## Ethyl beta-glucopyranoside

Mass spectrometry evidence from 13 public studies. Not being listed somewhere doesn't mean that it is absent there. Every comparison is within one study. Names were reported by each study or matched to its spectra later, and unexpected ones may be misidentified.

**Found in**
blood plasma (Homo sapiens) [5 studies]
cecal contents (Mus musculus) [2 studies]
edible part (Fragaria x ananassa) [1 study]
cerebrospinal fluid (Homo sapiens) [1 study]
edible part (Lactuca sativa) [1 study]
heart (Mus musculus) [1 study]
colon mucosa (Mus musculus) [1 study]
stomach contents (Mus musculus) [1 study]
mid small intestine contents (Mus musculus) [1 study]
distal small intestine contents (Mus musculus) [1 study]
gastrocnemius muscle (Mus musculus) [1 study]
edible part (Phaseolus vulgaris) [1 study]
edible part (Prunus persica) [1 study]
right ventricle (Rattus norvegicus) [1 study]
blood plasma (Rattus norvegicus) [1 study]
edible part (Spinacia oleracea) [1 study]
edible part (Zea mays) [1 study]

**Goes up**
luminal contents of the cecum of C57BL/6 mice | amoxicillin vs vehicle | 11x (n=6)
luminal contents of the colon of C57BL/6 mice | amoxicillin vs vehicle | 12x (n=5)
luminal contents of the distal small intestine of C57BL/6 mice | amoxicillin vs vehicle | 3.8x (n=6)

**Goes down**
blood plasma of adults aged 40-80 years from the SPIROMICS cohort | current smokers vs never smokers | 1.7x (n=57)